Zzef1 (Zinc finger ZZ-type and EF-hand domain-containing protein 1), Mus musculus

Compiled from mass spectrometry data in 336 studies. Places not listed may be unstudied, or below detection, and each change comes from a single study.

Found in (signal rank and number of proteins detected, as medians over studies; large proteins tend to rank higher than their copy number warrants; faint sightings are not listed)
blood myeloid cells [no. 380 of 6000 (1 study)]
colon epithelial cells [no. 570 of 6800 (3 studies, 280 to 2900)]
ML-1 cells [no. 670 of 7000 (1 study)]
ileum [no. 690 of 6100 (1 study)]
cortical astrocytes [no. 720 of 6500 (1 study)]
mini-oocytes [no. 810 of 6000 (1 study)]
Th17 cells [no. 880 of 6000 (1 study)]
N9 microglia [no. 930 of 6300 (1 study)]
hepatocytes [no. 1000 of 7100 (2 studies, 530 to 1500)]
B16-F10 cells [no. 1100 of 7400 (1 study)]
distal colon [no. 1000 of 6000 (1 study)]
proximal colon [no. 1000 of 5900 (1 study)]
gonadal white adipocytes [no. 1200 of 7600 (1 study)]
reticulocytes [no. 660 of 2000 (1 study)]
colon epithelium (Mus musculus with Citrobacter rodentium) [no. 1200 of 6300 (1 study)]
primary neurons [no. 1500 of 9200 (1 study)]
B cells [no. 1400 of 6800 (2 studies, 260 to 2500)]
NSC-34 cells [no. 1400 of 6300 (1 study)]
bone marrow neutrophils [no. 1200 of 4200 (1 study)]
thalamus [no. 1700 of 8800 (1 study)]
lymph node T cells [no. 1600 of 7000 (1 study)]
kidney tubules [no. 1500 of 6100 (2 studies)]
preosteoclasts [no. 1500 of 5600 (1 study)]
oocytes [no. 1400 of 4700 (2 studies, 550 to 2300)]
E0771 cells [no. 1600 of 6000 (1 study)]
full-grown oocytes [no. 1300 of 3800 (2 studies, 750 to 1800)]
MH22a cells [no. 1700 of 6300 (1 study)]
γδT17 cells [no. 1600 of 6100 (1 study)]
activated CD4+ T cells [no. 1500 of 4600 (2 studies, 1200 to 1800)]
Th2 cells [no. 1900 of 7200 (2 studies, 1800 to 1900)]
intestine [no. 1800 of 6000 (4 studies, 530 to 4900)]
muscle stem cells [no. 1900 of 6900 (1 study)]
glomeruli [no. 2300 of 9700 (1 study)]
AML cells [no. 1700 of 5600 (1 study)]
1-cell embryo [no. 1200 of 2500 (1 study)]
pericytes [no. 1700 of 5000 (1 study)]
small intestine [no. 1900 of 6000 (2 studies)]
bone marrow inflammatory monocytes [no. 2000 of 6700 (1 study)]
visceral adipose tissue [no. 2000 of 6300 (2 studies, 610 to 3400)]
astrocytes [no. 2100 of 6800 (2 studies, 640 to 3500)]
naive CD4+ T cells [no. 1700 of 4200 (2 studies, 1300 to 2100)]
right ventricle [no. 1900 of 5100 (1 study)]
cerebral cortex [no. 2200 of 6800 (5 studies, 640 to 4800)]
heart [no. 2100 of 5900 (5 studies, 1300 to 4800)]
subcutaneous adipose tissue [no. 2200 of 6200 (2 studies, 970 to 3400)]
cortical neurons (Mus musculus with West Nile virus) [no. 1900 of 4800 (1 study)]
fibroblasts [no. 2500 of 7900 (1 study)]
B16 cells [no. 2100 of 5600 (1 study)]
bEnd.3 cells [no. 2100 of 5300 (2 studies, 1600 to 2500)]
activated splenocytes [no. 2000 of 5000 (1 study)]
liver endothelial cells [no. 1800 of 4100 (1 study)]
liver [no. 2200 of 5700 (43 studies, middle half 1400 to 2900)]
pancreas [no. 2500 of 7000 (3 studies, 390 to 3600)]
brown adipose tissue [no. 2200 of 5300 (4 studies, 450 to 3500)]
colon [no. 2700 of 8200 (4 studies, 2300 to 5700)]
spleen B cells [no. 2300 of 5900 (2 studies, 2200 to 2400)]
prefrontal cortex [no. 2400 of 6200 (3 studies, 1300 to 2600)]
dentate gyrus [no. 2100 of 4700 (1 study)]
Ba/F3 cells [no. 2200 of 5300 (2 studies, 2000 to 2500)]
cortical GFP-negative cells [no. 2100 of 4700 (1 study)]
hippocampal neurons [no. 2700 of 8000 (1 study)]
podocytes [no. 2600 of 7400 (1 study)]
gastric epithelial cells [no. 2000 of 4400 (1 study)]
liver sinusoidal endothelial cells [no. 2500 of 6500 (1 study)]
right atrium [no. 2300 of 5500 (1 study)]
embryo head [no. 2700 of 7400 (1 study)]
subcutaneous white adipose tissue [no. 2600 of 7100 (2 studies, 1100 to 4100)]
epididymal white adipose tissue [no. 2600 of 6700 (2 studies, 970 to 4200)]
activated B cells [no. 2800 of 7800 (2 studies, 1900 to 3700)]
naive CD8+ T cells [no. 2200 of 4700 (2 studies, 2100 to 2300)]
spinal cord macrophages [no. 2900 of 8400 (1 study)]
alveolar macrophages [no. 2000 of 4000 (1 study)]
MIN6 cells [no. 2900 of 8300 (1 study)]
left atrium [no. 2400 of 5500 (1 study)]
CD4+ T cells [no. 2700 of 7100 (6 studies, 2100 to 4400)]
cultured hippocampal neurons [no. 2100 of 4400 (1 study)]
brain [no. 2500 of 6000 (26 studies, middle half 1800 to 3100)]
femur [no. 2600 of 6200 (1 study)]
cortical neurons [no. 2600 of 6500 (4 studies, 1200 to 4400)]
spleen [no. 2900 of 7500 (9 studies, middle half 1800 to 4600)]
cecum [no. 2100 of 4200 (1 study)]
forearm bone [no. 2700 of 6400 (1 study)]
jejunum [no. 2500 of 5400 (3 studies, 1200 to 2600)]
bone marrow-derived macrophages [no. 2600 of 6200 (6 studies, 590 to 3900)]
hippocampus [no. 2300 of 4800 (22 studies, middle half 1900 to 3000)]
lung neutrophils [no. 2100 of 4000 (2 studies, 1800 to 2500)]
bone marrow [no. 3000 of 7600 (2 studies, 2800 to 3100)]
cancer-associated fibroblasts [no. 2500 of 5500 (1 study)]
diaphragm [no. 2700 of 6100 (1 study)]
blood progenitor cells [no. 3100 of 8300 (1 study)]
heart left ventricle [no. 2500 of 5100 (2 studies, 1700 to 3200)]
somites [no. 3000 of 7500 (1 study)]
anterior presomitic mesoderm [no. 3100 of 7500 (1 study)]
tenocytes [no. 2800 of 6200 (1 study)]
cytotoxic T cells [no. 2900 of 6600 (5 studies, 2400 to 3600)]
NIH-3T3 cells [no. 2800 of 6200 (4 studies, 1900 to 3300)]
pelvis [no. 2900 of 6100 (1 study)]
spinal cord [no. 2700 of 5300 (2 studies, 1300 to 4100)]
lineage-negative bone marrow cells [no. 2300 of 4000 (1 study)]
posterior presomitic mesoderm [no. 3200 of 7400 (1 study)]
dorsal root ganglion [no. 3300 of 7900 (3 studies, 2300 to 3400)]
embryonic fibroblasts [no. 3100 of 6700 (13 studies, middle half 2400 to 3600)]
peritoneal mast cells [no. 2600 of 4700 (1 study)]
kidney [no. 3100 of 6300 (12 studies, middle half 1400 to 3700)]
CD8+ T cells [no. 3200 of 6800 (9 studies, middle half 1700 to 3400)]
ovary [no. 3000 of 5900 (1 study)]
macrophages [no. 2900 of 5500 (2 studies, 2300 to 3400)]
pancreatic islets [no. 3600 of 8400 (3 studies, 430 to 3600)]
bone marrow-derived dendritic cells [no. 2200 of 3200 (1 study)]
small intestine epithelium [no. 2600 of 4200 (2 studies, 2200 to 2900)]
cortex [no. 3200 of 6700 (1 study)]
IMG microglial cells [no. 3500 of 7700 (2 studies, 3400 to 3600)]
forebrain [no. 3400 of 7600 (1 study)]
Hepa 1-6 cells [no. 3500 of 7800 (1 study)]
large intestine [no. 3400 of 7300 (1 study)]
striatum [no. 3200 of 6500 (5 studies, 870 to 4100)]
iKras PDAC cells [no. 2900 of 5100 (1 study)]
neocortex [no. 2900 of 5100 (1 study)]
Paneth cells [no. 2700 of 4600 (1 study)]
blastocyst [no. 2600 of 4200 (1 study)]
MutuDC cells [no. 3300 of 6400 (1 study)]
natural killer cells [no. 2800 of 4600 (1 study)]
cardiomyocytes [no. 3100 of 5800 (2 studies, 2900 to 3300)]
T-cell blasts [no. 2700 of 4100 (1 study)]
Paneth cells (Mus musculus with Salmonella enterica) [no. 2800 of 4600 (1 study)]
lung [no. 3400 of 6600 (11 studies, middle half 2800 to 4300)]
pancreatic cancer cells [no. 3500 of 7100 (1 study)]
peritoneal exudate cells [no. 2900 of 4700 (1 study)]
immortalized bone marrow-derived macrophages [no. 3100 of 5400 (2 studies, 2500 to 3700)]
bone marrow monocytes [no. 2700 of 4100 (1 study)]
retina [no. 3400 of 6500 (2 studies, 2900 to 4000)]
intestinal epithelial cells [no. 3700 of 7300 (1 study)]
lung fibroblasts [no. 3600 of 7100 (1 study)]
stomach [no. 3700 of 7400 (2 studies, 3600 to 3800)]
mast cells [no. 3500 of 6600 (1 study)]
spermatocytes [no. 3700 of 7000 (1 study)]
embryonic stem cells [no. 3600 of 6400 (6 studies, 2700 to 4200)]
lung tumor [no. 3300 of 5500 (1 study)]
skin fibroblasts [no. 3300 of 5400 (1 study)]
thoracic aorta [no. 4100 of 7900 (1 study)]
lung adenocarcinoma cells [no. 3400 of 5500 (1 study)]
hypothalamus [no. 3800 of 6700 (4 studies, 3100 to 4500)]
midbrain [no. 3300 of 5100 (1 study)]
RAW264.7 cells [no. 3700 of 6200 (1 study)]
peritoneal macrophages [no. 3900 of 6800 (1 study)]
T cells [no. 4000 of 6800 (2 studies, 3300 to 4600)]
sciatic nerve [no. 3900 of 6700 (2 studies, 3400 to 4400)]
spermatogonia [no. 3700 of 5900 (2 studies, 2900 to 4600)]
brain endothelial cells [no. 4200 of 7200 (1 study)]
round spermatids [no. 4100 of 7000 (1 study)]
C2C12 cells [no. 4200 of 7200 (1 study)]
microglia [no. 4100 of 6300 (5 studies, 790 to 5100)]
CGR8 cells [no. 4000 of 6000 (1 study)]
glomerulus [no. 4400 of 7200 (2 studies, 3800 to 5100)]
paw skin [no. 4400 of 6900 (2 studies, 4300 to 4400)]
gonadal adipose tissue [no. 4200 of 6400 (1 study)]
cerebellum [no. 4400 of 6900 (3 studies, 2300 to 4900)]
cardiac outflow tract [no. 4200 of 6200 (1 study)]
hepatoma cells [no. 5000 of 8600 (1 study)]
kidney glomerulus [no. 5200 of 8800 (1 study)]
cultured microglia [no. 4800 of 7000 (1 study)]
thymus [no. 5200 of 8000 (1 study)]

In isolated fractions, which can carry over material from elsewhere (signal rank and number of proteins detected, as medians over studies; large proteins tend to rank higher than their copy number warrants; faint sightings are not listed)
prefrontal cortex, synaptic membranes [no. 150 of 3100 (1 study)]
striatum, synaptic membranes [no. 220 of 3000 (1 study)]
hippocampus, synaptic membranes [no. 350 of 2900 (1 study)]
cerebellum, synaptic membranes [no. 450 of 3000 (1 study)]
cerebral cortex, synaptoneurosomes [no. 830 of 8600 (1 study)]
macrophages, ribosomes [no. 360 of 1400 (1 study)]
lung, extracellular vesicles [no. 760 of 3600 (1 study)]
brain, extracellular vesicles [no. 810 of 3700 (1 study)]
intestinal organoids, mitochondria [no. 710 of 2700 (1 study)]
hippocampus, cytosol [no. 1400 of 7800 (1 study)]
brain endothelial cells, extracellular vesicles [no. 1100 of 4900 (1 study)]
cerebral cortex, cytosol [no. 1500 of 8200 (1 study)]
liver, cytoplasm [no. 1400 of 6600 (1 study)]
heart left ventricle, soluble fraction [no. 1300 of 5500 (1 study)]
gonadal white adipocytes, culture medium [no. 1700 of 6900 (1 study)]
hippocampus, synaptosomes [no. 1700 of 6400 (2 studies, 1200 to 2200)]
liver, nuclear extract [no. 1700 of 6500 (1 study)]
cerebral cortex, synaptosomes [no. 1800 of 6400 (2 studies, 1200 to 2400)]
lung, nuclear extract [no. 2000 of 7400 (1 study)]
kidney, nuclear extract [no. 2100 of 7200 (1 study)]

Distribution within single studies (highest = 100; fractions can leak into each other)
small intestine 100, spleen 65, bone marrow 64, brain 56, down to gonadal adipose tissue 33
fractions of 4T1 cells: small extracellular vesicles 100, motile vesicles 52, large extracellular vesicles 41, 2800 g pellet 41, down to blebbisomes 37

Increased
neutrophils differentiated from mouse Hoxb8 cells for 4 days vs mouse Hoxb8 cell-derived progenitors, before differentiation; day 4 neutrophils vs day 0 progenitors, control cells: 1.8x (n=3)
mini-gut organoids grown from mouse Lgr5+ intestinal stem cells in Matrigel; differentiated enterocyte-like state (Wnt inhibition with IWP-2) vs crypt-like state (Wnt stimulation with CHIR99021): 6.5x (n=3)
mini-gut organoids grown in Matrigel from mouse Lgr5+ intestinal stem cells; differentiated (Wnt inhibition, IWP-2) vs crypt-like (Wnt stimulation, CHIR99021): 6.3x (n=3)
small intestinal organoids from VillinCreER T2 Cdk8 flox/flox Cdk19 knockout mice; 4-OHT-induced Cdk8 deletion (Cdk8/19 knockout) vs ethanol vehicle: 1.5x (n=3)
quiescent primary lung fibroblasts from mice, grown to confluence in culture; 32 °C vs 37 °C, both in 350 mOsm/l medium: 1.3x (n=2)

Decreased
primary B cells from mouse lymph nodes; activated vs naive: 2.4x (n=3)
CD19+ B cells sorted from lymph nodes of adult C57BL/6 mice; LPS and IL-4 (24 h) vs naive: 1.8x (n=3)
B cells purified from lymph nodes of adult C57BL/6 mice; anti-CD40 (40 h) vs naive: 1.8x (n=3)
B cells purified from lymph nodes of adult C57BL/6 mice; anti-CD40 + IL-4 (40 h) vs naive: 1.6x (n=3)
B cells purified from lymph nodes of adult C57BL/6 mice; anti-IgM (40 h) vs naive: 2.1x (n=3)
B cells purified from lymph nodes of adult C57BL/6 mice; anti-IgM + anti-CD40 (40 h) vs naive: 2.4x (n=3); this study has 2 more such comparisons
mouse C3H10T1/2 cells; Acly shRNA knockdown vs control: 1.8x (n=3)
primary CD4+ T cells from mice transduced with an empty vector; CD3/CD28 activation for 24 h vs non-stimulated, empty vector: 1.5x (n=4)
EpCAM+ colonic epithelial cells sorted from distal colon of C57BL/6 mice; wild-type C. rodentium-attached cells (6 dpi) vs uninfected: 1.8x (n=3)
EpCAM+ colonic epithelial cells sorted from distal colon of C57BL/6 mice; CRM12 C. rodentium-attached cells (6 dpi) vs uninfected: 1.7x (n=3)
in vitro activated cytotoxic T lymphocytes from mouse, maintained in IL-2; Usp30 knockout vs wild type, IL-2 maintained: 1.7x (n=4)
in vitro activated cytotoxic T lymphocytes from mouse, maintained in IL-2; Usp30 knockout vs wild type, both restimulated with anti-CD3 for 4.5 h: 1.7x (n=4)
in vitro activated cytotoxic T lymphocytes from mouse, maintained in IL-2; Usp30 knockout vs wild type, both restimulated with anti-CD3 for 4.5 h plus cycloheximide: 1.8x (n=4)
mouse embryonic fibroblasts and early iPSC colonies during reprogramming with Yamanaka factors; CYLD-deficient vs wild-type, day 4 of reprogramming: 1.9x (n=3)
mouse embryonic fibroblasts and early iPSC colonies during reprogramming with Yamanaka factors; day 3 vs day 0 of reprogramming, wild-type: 2.7x (n=3)
heart tissue of mice; heterozygous Chchd10 mutant knock-in vs wild type: 1.7x (n=4)
mouse Hepa1-6 hepatoma cells; 6-AN/Cys@ZIF-8 (24 h) vs untreated: 2.2x (n=4)
liver of mice; liver-specific Lonp1 knockout vs wild type: 1.7x (n=3)
cultured primary mouse mast cells; IgE and IL-4 vs untreated: 1.6x (n=4)

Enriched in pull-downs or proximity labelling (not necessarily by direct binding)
pull-downs with biotinylated peptides from sciatic nerve axoplasm of mice; R3 peptide pull-down vs A3 control peptide pull-down: quantified only in R3 peptide (n=3)
pull-downs with biotinylated peptides from sciatic nerve axoplasm of mice; R4 peptide pull-down vs N4 control peptide pull-down: quantified only in R4 peptide (n=3)
anti-KLF5 and control IgG immunoprecipitations from mouse trophoblast stem cells; KLF5 antibody pull-down vs IgG control: quantified only in TSC KLF5 (n=3)

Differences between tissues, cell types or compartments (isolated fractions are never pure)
Mus musculus; villi vs crypts, both pair-fed: 2x higher (n=7)
Mus musculus; Lgr5-high cells vs Lgr5-low cells: 1.8x lower (n=12)
mouse neural stem cells; nucleus vs cytosol: 1.9x lower (n=4)
Mus musculus T-cell blasts; exosomes vs parental cell lysate: 2.5x higher (n=3)

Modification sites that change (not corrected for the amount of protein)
S1464 phosphorylation (Q5SSH7): mouse 3T3-L1 adipocytes differentiated in culture; insulin (100 nM, 10 min) vs no insulin, in control cells: 2.2x higher (n=6)
S1464 phosphorylation (Q5SSH7): mouse 3T3-L1 adipocytes differentiated in culture; insulin (100 nM, 10 min) vs no insulin, in TNF-treated cells: 4.4x higher (n=4)
S1464 phosphorylation (Q5SSH7): mouse 3T3-L1 adipocytes differentiated in culture; insulin (100 nM, 10 min) vs no insulin, in antimycin A-treated cells: 2.3x higher (n=4)
S1464 phosphorylation (Q5SSH7): mouse 3T3-L1 adipocytes differentiated in culture; chronic insulin vs untreated, both insulin-stimulated: 4.8x lower (n=4); this study has 2 more such comparisons
S1473 phosphorylation (Q5SSH7): hippocampus of adult male C57BL/6N mice; pilocarpine-induced status epilepticus vs mock treatment, both 4 h after, diazepam given to both: 1.4x higher (n=4)
S1475 phosphorylation (Q5SSH7): ULK1/ULK2 double knockout mouse embryonic fibroblasts; HBSS starvation (1 h) vs fed DMEM, in ULK1-re-expressing cells: 1.5x higher (n=5)
S1475 phosphorylation (Q5SSH7): mouse NIH3T3 cell clones stably expressing human Erk1; day 3 vs day 1 after plating, Erk1 R84H: 2x higher (n=3)
S1488 phosphorylation (Q5SSH7): 3T3-L1 adipocytes differentiated in culture from fibroblasts; BCNU and auranofin (2 h) vs untreated, both stimulated with insulin: 2x higher (n=4)
S1488 phosphorylation (Q5SSH7): mouse Ba/F3 pro-B cells expressing JAK2; ruxolitinib and EPO vs EPO alone, wild-type JAK2: quantified only in WT EPO (n=4)
S1515 phosphorylation (Q5SSH7): mouse 3T3-L1 adipocytes differentiated in culture; insulin (100 nM, 10 min) vs no insulin, in control cells: 1.6x lower (n=6)
S1515 phosphorylation (Q5SSH7): ULK1/ULK2 double knockout mouse embryonic fibroblasts; HBSS starvation (1 h) vs fed DMEM, in ULK1-re-expressing cells: 1.5x higher (n=5)
S1515 phosphorylation (Q5SSH7): mouse embryonic stem cells (E14TG2a) differentiated towards epiblast-like cells; 72 h of epiblast-like cell induction vs untreated: 4x lower (n=4)
S1515 phosphorylation (Q5SSH7): mouse NIH3T3 cell clones stably expressing human Erk1; BVD-523 vs no inhibitor, Erk1 R84S, day 3: 3.5x higher (n=3)
S1535 phosphorylation (Q5SSH7): mouse Ba/F3 pro-B cells expressing JAK2; EPO vs untreated, wild-type JAK2: 2.3x higher (n=4)
S1535 phosphorylation (Q5SSH7): ULK1/ULK2 double knockout mouse embryonic fibroblasts; HBSS starvation (1 h) vs fed DMEM, in ULK1-re-expressing cells: 3.9x lower (n=5)
S1535 phosphorylation (Q5SSH7): mouse NMuMG mammary epithelial cells stably expressing the indicated construct; Fgfr2 lacking exon 18 vs full-length Fgfr2: 1.8x higher (n=4)
S1535 phosphorylation (Q5SSH7): mouse NMuMG mammary epithelial cells stably expressing the indicated construct; Fgfr2 lacking exon 18 fused to Bicc1 vs full-length Fgfr2 fused to Bicc1: 2.1x higher (n=3)
S1535 and/or S1538 phosphorylation (Q5SSH7): Erk1-knockout, Erk2-null mouse embryonic stem cells expressing analogue-sensitive Erk2 Q103A and inducible cRAF-ErT2; 1-NM-PP1 vs DMSO pretreatment, both with 4OHT induction: 1.5x lower (n=3)
S1535 and/or T1542 phosphorylation (Q5SSH7): quiescent primary lung fibroblasts from mice, grown to confluence in culture; 32 °C vs 37 °C, both in 350 mOsm/l medium: 1.5x lower (n=2)
S1538 phosphorylation (Q5SSH7): 3T3-L1 adipocytes differentiated in culture from fibroblasts; BCNU and auranofin (2 h) vs untreated, both without insulin: 2.2x higher (n=4)
S1538 phosphorylation (Q5SSH7): 3T3-L1 adipocytes differentiated in culture from fibroblasts; BCNU and auranofin (2 h) vs untreated, both stimulated with insulin: 2x higher (n=4)
S1538 phosphorylation (Q5SSH7): 3T3-L1 adipocytes differentiated in culture from fibroblasts; insulin stimulation vs no insulin, both untreated: 2x lower (n=4)
S1538 phosphorylation (Q5SSH7): mouse 3T3-L1 adipocytes differentiated in culture; LY2090314 (100 nM, 20 min) vs DMSO: 1.6x higher (n=4)
S1538 phosphorylation (Q5SSH7): mouse 3T3-L1 adipocytes differentiated in culture; chronic insulin vs untreated, both insulin-stimulated: 1.9x lower (n=4)
S1538 phosphorylation (Q5SSH7): mouse Ba/F3 pro-B cells expressing JAK2; JAK2 V617F vs wild-type JAK2, both untreated: 2.7x lower (n=4)
S1538 phosphorylation (Q5SSH7): mouse Ba/F3 pro-B cells expressing JAK2; EPO vs untreated, wild-type JAK2: 1.9x higher (n=4)
S1538 phosphorylation (Q5SSH7): mouse Ba/F3 pro-B cells expressing JAK2; ruxolitinib and EPO vs EPO alone, wild-type JAK2: 6.6x lower (n=4)
S1538 phosphorylation (Q5SSH7): quiescent primary lung fibroblasts from mice, grown to confluence in culture; 32 °C vs 37 °C, both in 350 mOsm/l medium: 1.4x higher (n=2)
S1538 phosphorylation (Q5SSH7): mouse NIH3T3 cell clones stably expressing human Erk1; day 3 vs day 1 after plating, Erk1 R84S: 2.4x higher (n=3)
S2406 phosphorylation (Q5SSH7): mouse mammary tumour cells with a conditional p38a (Mapk14) allele, SILAC-labelled cultures, phosphopeptide-enriched; p38a deletion (4-hydroxytamoxifen) vs ethanol vehicle: 1.7x higher (n=7)
S2407 phosphorylation (Q5SSH7): ULK1/ULK2 double knockout mouse embryonic fibroblasts; HBSS starvation (1 h) vs fed DMEM, in ULK1-re-expressing cells: 2x higher (n=5)
S2407 phosphorylation (Q5SSH7): quiescent primary lung fibroblasts from mice, grown to confluence in culture; 450 mOsm/l medium vs 350 mOsm/l control, both at 37 °C: 1.4x lower (n=2)
S2407 phosphorylation (Q5SSH7): quiescent primary lung fibroblasts from mice, grown to confluence in culture; 32 °C vs 37 °C, both in 350 mOsm/l medium: 1.5x higher (n=2)
T1477 phosphorylation (Q5SSH7): Erk1-knockout, Erk2-null mouse embryonic stem cells expressing analogue-sensitive Erk2 Q103A and inducible cRAF-ErT2; 4OHT induction of cRAF-ErT2 (2 h) vs non-induced, both with DMSO: 2.9x higher (n=3)
T1477 phosphorylation (Q5SSH7): Erk1-knockout, Erk2-null mouse embryonic stem cells expressing analogue-sensitive Erk2 Q103A and inducible cRAF-ErT2; 1-NM-PP1 vs DMSO pretreatment, both with 4OHT induction: 2.1x lower (n=3)
T1519 phosphorylation (Q5SSH7): mouse 3T3-L1 adipocytes differentiated in culture; insulin (100 nM, 10 min) vs no insulin, in control cells: quantified only in control insulin (n=6)
T1519 phosphorylation (Q5SSH7): mouse 3T3-L1 adipocytes differentiated in culture; insulin (100 nM, 10 min) vs no insulin, in MPQ-treated cells: 5.4x higher (n=4)
T1519 phosphorylation (Q5SSH7): mouse Ba/F3 pro-B cells expressing JAK2; EPO vs untreated, wild-type JAK2: 1.8x higher (n=4)
T1519 phosphorylation (Q5SSH7): mouse Ba/F3 pro-B cells expressing JAK2; ruxolitinib and EPO vs EPO alone, wild-type JAK2: 1.9x lower (n=4)
T1519 phosphorylation (Q5SSH7): ULK1/ULK2 double knockout mouse embryonic fibroblasts; HBSS starvation (1 h) vs fed DMEM, in ULK1-re-expressing cells: 1.6x lower (n=5)